# I2HA90 – Major sperm protein, Caenorhabditis elegans

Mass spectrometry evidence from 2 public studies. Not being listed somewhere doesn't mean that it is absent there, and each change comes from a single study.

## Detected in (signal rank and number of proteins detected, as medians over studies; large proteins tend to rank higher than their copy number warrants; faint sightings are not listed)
whole organism: #3000 of 5300 (1 study)

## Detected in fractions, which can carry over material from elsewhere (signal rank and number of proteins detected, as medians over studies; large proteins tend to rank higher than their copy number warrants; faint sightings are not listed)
whole animal, polysomes: #710 of 2900 (1 study)
whole animal, insoluble fraction: #1200 of 3900 (1 study)

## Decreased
day 6 vs day 0, wild type [insoluble protein aggregates from Caenorhabditis elegans]: 3x (n=3)